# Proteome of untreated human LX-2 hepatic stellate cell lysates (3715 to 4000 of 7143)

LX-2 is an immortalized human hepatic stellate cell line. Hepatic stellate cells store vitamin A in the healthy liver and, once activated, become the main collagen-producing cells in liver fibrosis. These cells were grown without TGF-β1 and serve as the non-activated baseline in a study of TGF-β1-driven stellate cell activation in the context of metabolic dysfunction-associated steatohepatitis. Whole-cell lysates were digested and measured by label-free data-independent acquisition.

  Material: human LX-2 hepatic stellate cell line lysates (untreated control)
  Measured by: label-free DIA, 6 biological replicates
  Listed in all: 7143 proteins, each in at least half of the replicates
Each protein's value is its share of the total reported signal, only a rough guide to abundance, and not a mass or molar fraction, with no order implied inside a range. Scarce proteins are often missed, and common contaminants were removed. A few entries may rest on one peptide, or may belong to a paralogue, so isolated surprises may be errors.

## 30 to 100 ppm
  OSBPL2
  RPS6KB1
  TMEM120A

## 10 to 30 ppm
  ABCB8
  ACOT2
  ACYP1
  ADA
  AFAP1L2
  AKAP8L
  ALDH3A2
  ALDH3B1
  AMZ2
  ANKRD50
  ANKRD54
  ANTXR2
  ARHGEF6
  ARIH2
  ARPIN
  ATG16L1
  ATP13A1
  B3GAT3
  BLOC1S3
  BPNT2
  BRCA1
  BRCC3
  BTAF1
  BTN3A3
  C1GALT1
  C4A
  CACNA2D1
  CAMK1
  CASP7
  CCDC18
  CCZ1B/CCZ1
  CDC42EP4
  CDK9
  CELSR2
  CENPM
  CEP43
  CHST14
  CIAO2A
  CLDN11
  CLUHP3
  COG2
  COL3A1
  COMMD3
  CRELD2
  CSNK1E
  CTDP1
  CTR9
  CUEDC2
  CWF19L1
  CWF19L2
  DARS2
  DCAKD
  DDX54
  DENND10
  DERPC
  DKK3
  DLGAP4
  DNAJC11
  DNAJC17
  DOCK4
  DSN1
  DTX3L
  ECD
  ECH1
  EIPR1
  ELP6
  EML3
  ENDOD1
  ERCC4
  ETFDH
  FASTKD3
  FBXO22
  FBXO7
  FMC1
  FYCO1
  GAK
  GALE
  GALM
  GALNT7
  GGCX
  GINS3
  GLIPR2
  GOLGA4
  GOLM2
  GPR89A/GPR89B
  GSTM4
  GTF3C1
  HAUS6
  HAX1
  HDHD5
  HEATR5B
  HGH1
  HMGCL
  HS1BP3
  HVCN1
  HYI
  INCENP
  INTS14
  IRAK4
  IRS2
  ISCA1
  ISY1
  ITGA1
  ITSN1
  JTB
  KAT2A
  KCNAB2
  KIAA0930
  KIAA1217
  KIAA2013
  KIF23
  KLC4
  KNTC1
  LEMD3
  LMAN2L
  LTN1
  LYAR
  LYRM7
  MCCC1
  MED14
  MED15
  MED16
  METTL1
  MICAL1
  MICOS13
  MPRIP
  MRPL13
  MRPL4
  MRPS30
  MSH3
  MT1B
  MYBBP1A
  NAA20
  NAB2
  NBN
  NCAPH2
  NCK2
  NDUFA11
  NDUFA8
  NFYB
  NMI
  NMT2
  NOL9
  NOP58
  NPM2
  NRDE2
  NUMA1
  NUMBL
  NUP107
  NUP133
  NUP98
  NXF1
  OGFOD1
  OGFOD3
  ORC4
  OTUD4
  OXA1L
  P3H3
  PANK2
  PANX1
  PARP14
  PCIF1
  PDCD2
  PDGFRB
  PGM2L1
  PI4KA
  PIP5K1A
  PLSCR1
  PLTP
  PNMA2
  PNPLA6
  PNPLA8
  POLR1D
  PPOX
  PREPL
  PRKAG2
  PRKCI
  PRP4K
  PRXL2B
  PSMG3
  PSPH
  PTDSS1
  PTK2
  RAB4B
  RAB6D/RAB6C
  RABGGTB
  RABL3
  RALBP1
  RAPGEF2
  RBM17
  RBM27
  RCN3
  RFT1
  RGS10
  RHBDD2
  RIPOR1
  RLBP1
  RMDN1
  RPS4Y1
  RRAGC
  RTN1
  SACS
  SBNO1
  SCRN2
  SDAD1
  SDK1
  SDSL
  SEPTIN6
  SERPING1
  SGPP1
  SH2B1
  SHCBP1
  SKIC3
  SLC25A4
  SLC9A6
  SMG1
  SMG6
  SMG9
  SMPD4
  SNCA
  SPC24
  SPG21
  SPINDOC
  SPTLC2
  SSNA1
  STK11IP
  STK38
  SUDS3
  SURF1
  SV2A
  SYDE1
  SYNPO
  TAF6L
  TARS2
  TBC1D1
  TBC1D13
  TEX2
  TGFB1
  THEM6
  TIMM17B
  TMED4
  TMEM70
  TMUB2
  TOM1L1
  TOR1B
  TP53RK
  TPRG1L
  TRAPPC1
  TRIM3
  TRIM33
  TRIP4
  TSPYL1
  TTI1
  TTL
  TXLNG
  TXNDC15
  TXNL4A
  UAP1L1
  UBE2G1
  UBE2Q1
  UBE4B
  UBQLN4
  UBR5
  USP4
  USP48
  VCPIP1
  VMA12
  VMA22
  VPS26B
  VPS39
  VPS4A
  VPS53
  VRK1
  WDR45
  WIPI2
  ZC3H11A
  ZC3H15
  ZC3H18
  ZC3H4
  ZC3H7A
  ZDHHC5
  ZMAT2
  ZNF384